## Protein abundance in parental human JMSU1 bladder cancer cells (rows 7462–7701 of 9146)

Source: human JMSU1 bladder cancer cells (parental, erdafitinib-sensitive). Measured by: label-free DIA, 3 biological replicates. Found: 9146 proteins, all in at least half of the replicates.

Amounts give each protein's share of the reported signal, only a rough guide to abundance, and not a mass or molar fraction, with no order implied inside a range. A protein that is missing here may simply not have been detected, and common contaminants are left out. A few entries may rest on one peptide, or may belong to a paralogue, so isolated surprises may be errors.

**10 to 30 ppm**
ABCA3 (Phospholipid-transporting ATPase ABCA3); ADM (Pro-adrenomedullin); AGA (N(4)-(beta-N-acetylglucosaminyl)-L-asparaginase); AGPAT4 (1-acyl-sn-glycerol-3-phosphate acyltransferase delta); AKAP11 (A-kinase anchor protein 11); AMN1 (Protein AMN1 homolog); APBB2 (Amyloid beta precursor protein binding family B member 2); ARF3/ARF1 (ADP-ribosylation factor 3).
ARRDC1 (Arrestin domain-containing protein 1); ARVCF (Splicing regulator ARVCF); ASPHD1 (Aspartate beta-hydroxylase domain-containing protein 1); ATF3 (Cyclic AMP-dependent transcription factor ATF-3); ATP5MF (ATP synthase F(0) complex subunit f, mitochondrial); ATRN (Attractin); B3GNTL1 (Queuosine-tRNA galactosyltransferase); B4GALNT1 (Beta-1,4 N-acetylgalactosaminyltransferase 1).
BBS7 (BBSome complex member BBS7); BCL3 (B-cell lymphoma 3 protein); BCL6 (B-cell lymphoma 6 protein); BTBD9 (BTB/POZ domain-containing protein 9); C12orf57 (Protein C10); C1orf43 (Protein C1orf43); C5orf24 (UPF0461 protein C5orf24); CCBE1 (Collagen and calcium-binding EGF domain-containing protein 1).
CCDC71 (Coiled-coil domain-containing protein 71); CCNYL1 (Cyclin-Y-like protein 1); CD58 (Lymphocyte function-associated antigen 3); CELSR3 (Cadherin EGF LAG seven-pass G-type receptor 3); CEP15 (Centrosomal protein 15); CHFR (E3 ubiquitin-protein ligase CHFR); CHPT1 (Cholinephosphotransferase 1); CKLF (Chemokine-like factor).
CKMT1A (Creatine kinase U-type, mitochondrial); CLK1 (Dual specificity protein kinase CLK1); COMMD8 (COMM domain-containing protein 8); CRACD (Capping protein-inhibiting regulator of actin dynamics); CTBS (Di-N-acetylchitobiase); DDX19B (ATP-dependent RNA helicase DDX19B); DMAC2 (Distal membrane-arm assembly complex protein 2); DNAAF9 (Dynein axonemal assembly factor 9).
DNAJA4 (DnaJ homolog subfamily A member 4); DNAJB5 (DnaJ homolog subfamily B member 5); DNMT3B (DNA (cytosine-5)-methyltransferase 3B); DPH2 (2-(3-amino-3-carboxypropyl)histidine synthase subunit 2); DUSP5 (Dual specificity protein phosphatase 5); EAF1 (ELL-associated factor 1); EAF2 (ELL-associated factor 2); EDEM1 (ER degradation-enhancing alpha-mannosidase-like protein 1).
ELK1 (ETS domain-containing protein Elk-1); ELP5 (Elongator complex protein 5); EME1 (Structure-specific endonuclease subunit EME1); EOLA1/EOLA2 (Protein EOLA1); EVL (Ena/VASP-like protein); FAM234B (Protein FAM234B); FBXO11 (F-box only protein 11); FBXO2 (F-box only protein 2).
FBXO3 (F-box only protein 3); FDX2 (Ferredoxin-2, mitochondrial); FERMT1 (Fermitin family homolog 1); FGD1 (FYVE, RhoGEF and PH domain-containing protein 1); FGFRL1 (Fibroblast growth factor receptor-like 1); FHIP1B (FHF complex subunit HOOK-interacting protein 1B); FIBP (Acidic fibroblast growth factor intracellular-binding protein); FIGN (Fidgetin).
FITM2 (Acyl-coenzyme A diphosphatase FITM2); FOSL1 (Fos-related antigen 1); FOXD2 (Forkhead box protein D2); FOXP4 (Forkhead box protein P4); FOXRED1 (FAD-dependent oxidoreductase domain-containing protein 1); GBA2 (Non-lysosomal glucosylceramidase); GCHFR (GTP cyclohydrolase 1 feedback regulatory protein); GINS1 (DNA replication complex GINS protein PSF1).
GLUD2 (Glutamate dehydrogenase 2, mitochondrial); GON7 (EKC/KEOPS complex subunit GON7); GORAB (RAB6-interacting golgin); GPX3 (Glutathione peroxidase 3); GSTCD (Glutathione S-transferase C-terminal domain-containing protein); GSTZ1 (Maleylacetoacetate isomerase); H2AX (Histone H2AX); HGFAC (Hepatocyte growth factor activator serine protease).
HINFP (Histone H4 transcription factor); HINT3 (Adenosine 5'-monophosphoramidase HINT3); HNRNPCL3/HNRNPCL1/HNRNPCL4 (Heterogeneous nuclear ribonucleoprotein C-like 3); HSD17B8 ((3R)-3-hydroxyacyl-CoA dehydrogenase); HSP90AA5P (Putative heat shock protein HSP 90-alpha A5); IAH1 (Isoamyl acetate-hydrolyzing esterase 1 homolog); ICA1 (Islet cell autoantigen 1); IFI30 (Gamma-interferon-inducible lysosomal thiol reductase).
IFIH1 (Interferon-induced helicase C domain-containing protein 1); INSIG1 (Insulin-induced gene 1 protein); INTS8 (Integrator complex subunit 8); IPP (Actin-binding protein IPP); JMJD6 (Bifunctional arginine demethylase and lysyl-hydroxylase JMJD6); KBTBD4 (Kelch repeat and BTB domain-containing protein 4); KCTD18 (BTB/POZ domain-containing protein KCTD18); KDM4D (Lysine-specific demethylase 4D).
KLF13 (Krueppel-like factor 13); KLHL22 (Kelch-like protein 22); KRI1 (Protein KRI1 homolog); LAPTM4A (Lysosomal-associated transmembrane protein 4A); LENG9 (Leukocyte receptor cluster member 9); LHPP (Phospholysine phosphohistidine inorganic pyrophosphate phosphatase); LIPT2 (Octanoyl-[acyl-carrier-protein]:protein N-octanoyltransferase LIPT2, mitochondrial); LRCH2 (Leucine-rich repeat and calponin homology domain-containing protein 2).
MAD2L1BP (MAD2L1-binding protein); MAGEA6 (Melanoma-associated antigen 6); MANSC1 (MANSC domain-containing protein 1); MAP1LC3B2/MAP1LC3B (Microtubule-associated protein 1 light chain 3 beta 2); MAP3K11 (Mitogen-activated protein kinase kinase kinase 11); MATN2 (Matrilin-2); MEF2C (Myocyte-specific enhancer factor 2C); METAP1D (Methionine aminopeptidase 1D, mitochondrial).
METTL21A (Protein N-lysine methyltransferase METTL21A); METTL8 (tRNA N(3)-cytidine methyltransferase METTL8, mitochondrial); MFSD10 (Major facilitator superfamily domain-containing protein 10); MIIP (Migration and invasion-inhibitory protein); MKRN3 (E3 ubiquitin-protein ligase makorin-3); MLXIP (MLX-interacting protein); MNS1 (Meiosis-specific nuclear structural protein 1); MPI (Mannose-6-phosphate isomerase).
MPPE1 (Metallophosphoesterase 1); MRPL30 (Large ribosomal subunit protein uL30m); MRTFA (Myocardin-related transcription factor A); MSI2 (RNA-binding protein Musashi homolog 2); MT-ND2 (NADH-ubiquinone oxidoreductase chain 2); MT-ND4 (NADH-ubiquinone oxidoreductase chain 4); MTMR10 (Myotubularin-related protein 10); MTRF1L (Peptide chain release factor 1-like, mitochondrial).
MVK (Mevalonate kinase); MYO3A (Myosin-IIIa); MYORG (Myogenesis-regulating glycosidase); MZT2A (Mitotic-spindle organizing protein 2A); NAGPA (N-acetylglucosamine-1-phosphodiester alpha-N-acetylglucosaminidase); NCBP2AS2 (Protein NCBP2AS2); NCDN (Neurochondrin); NCOA1 (Nuclear receptor coactivator 1).
NDUFA2 (NADH dehydrogenase [ubiquinone] 1 alpha subcomplex subunit 2); NDUFS5 (NADH dehydrogenase [ubiquinone] iron-sulfur protein 5); NECTIN1 (Nectin-1); NEK2 (Serine/threonine-protein kinase Nek2); NFYA (Nuclear transcription factor Y subunit alpha); NICOL1 (NELL2-interacting cell ontogeny regulator 1); NIPA1 (Magnesium transporter NIPA1); NRBP2 (Nuclear receptor-binding protein 2).
NUAK2 (NUAK family SNF1-like kinase 2); NUBP2 (Cytosolic Fe-S cluster assembly factor NUBP2); NUP42 (Nucleoporin NUP42); OGG1 (N-glycosylase/DNA lyase); OSBP2 (Oxysterol-binding protein 2); OXLD1 (Oxidoreductase-like domain-containing protein 1); PATJ (InaD-like protein); PHLDA1 (Pleckstrin homology-like domain family A member 1).
PLAAT3 (Phospholipase A and acyltransferase 3); PLIN4 (Perilipin-4); POP4 (Ribonuclease P protein subunit p29); PPIC (Peptidyl-prolyl cis-trans isomerase C); PPP1R11 (E3 ubiquitin-protein ligase PPP1R11); PRELID1 (PRELI domain-containing protein 1, mitochondrial); PRKAA2 (5'-AMP-activated protein kinase catalytic subunit alpha-2); PRKACA (cAMP-dependent protein kinase catalytic subunit alpha).
PWWP2A (PWWP domain-containing protein 2A); RAB1B (Ras-related protein Rab-1B); RBAK (RB-associated KRAB zinc finger protein); RBM48 (RNA-binding protein 48); RFK (Riboflavin kinase); RFXANK (DNA-binding protein RFXANK); RGS12 (Regulator of G-protein signaling 12); RHOBTB3 (Rho-related BTB domain-containing protein 3).
RNF187 (E3 ubiquitin-protein ligase RNF187); RNF6 (E3 ubiquitin-protein ligase RNF6); RTKN (Rhotekin); RWDD1 (RWD domain-containing protein 1); SAMD1 (Sterile alpha motif domain-containing protein 1); SAMD9L (Sterile alpha motif domain-containing protein 9-like); SCAND1 (SCAN domain-containing protein 1); SEMA4G (Semaphorin-4G).
SERPINE1 (Plasminogen activator inhibitor 1); SFR1 (Swi5-dependent recombination DNA repair protein 1 homolog); SGF29 (SAGA-associated factor 29); SHKBP1 (SH3KBP1-binding protein 1); SIPA1L2 (Signal-induced proliferation-associated 1-like protein 2); SIX1 (Homeobox protein SIX1); SLBP (Histone RNA hairpin-binding protein); SLC29A2 (Equilibrative nucleoside transporter 2).
SLC2A4RG (SLC2A4 regulator); SLC39A14 (Metal cation symporter ZIP14); SLC7A2 (Cationic amino acid transporter 2); SMAD3 (Mothers against decapentaplegic homolog 3); SMPD1 (Sphingomyelin phosphodiesterase); SNX21 (Sorting nexin-21); SP4 (Transcription factor Sp4); SPINT1 (Kunitz-type protease inhibitor 1).
SPOPL (Speckle-type POZ protein-like); SPRED1 (Sprouty-related, EVH1 domain-containing protein 1); STK32C (Serine/threonine-protein kinase 32C); STK33 (Serine/threonine-protein kinase 33); STK38L (Serine/threonine-protein kinase 38-like); STX11 (Syntaxin-11); SURF1 (Surfeit locus protein 1); SYNGR3 (Synaptogyrin-3).
TAB3 (TGF-beta-activated kinase 1 and MAP3K7-binding protein 3); TADA1 (Transcriptional adapter 1); TADA3 (Transcriptional adapter 3); TBX6 (T-box transcription factor TBX6); TCF3 (Transcription factor E2-alpha); THY1 (Thy-1 membrane glycoprotein); TICAM1 (TIR domain-containing adapter molecule 1); TIMP2 (Metalloproteinase inhibitor 2).
TIPARP (Protein mono-ADP-ribosyltransferase TIPARP); TMA7 (Translation machinery-associated protein 7); TMBIM1 (Protein lifeguard 3); TNFAIP1 (BTB/POZ domain-containing adapter for CUL3-mediated RhoA degradation protein 2); TPCN1 (Two pore channel protein 1); TPST2 (Protein-tyrosine sulfotransferase 2); TRAPPC1 (Trafficking protein particle complex subunit 1); TRAPPC6A (Trafficking protein particle complex subunit 6A).
TRIAP1 (TP53-regulated inhibitor of apoptosis 1); TRO (Trophinin); TSC22D2 (TSC22 domain family protein 2); TTC19 (Tetratricopeptide repeat protein 19, mitochondrial); TYW5 (tRNA wybutosine-synthesizing protein 5); UBE2H (Ubiquitin-conjugating enzyme E2 H); UBIAD1 (UbiA prenyltransferase domain-containing protein 1); UBXN4 (UBX domain-containing protein 4).
UNKL (Putative E3 ubiquitin-protein ligase UNKL); VLDLR (Very low-density lipoprotein receptor); WDR25 (WD repeat-containing protein 25); XRCC3 (DNA repair protein XRCC3); ZBED5 (Zinc finger BED domain-containing protein 5); ZBTB44 (Zinc finger and BTB domain-containing protein 44); ZBTB7B (Zinc finger and BTB domain-containing protein 7B); ZBTB9 (Zinc finger and BTB domain-containing protein 9).
ZDBF2 (DBF4-type zinc finger-containing protein 2); ZFAND1 (AN1-type zinc finger protein 1); ZFAND2B (AN1-type zinc finger protein 2B); ZNF407 (Zinc finger protein 407); ZNF503 (Zinc finger protein 503); ZNF653 (Zinc finger protein 653); ZNF664 (Zinc finger protein 664); ZNHIT1 (Zinc finger HIT domain-containing protein 1).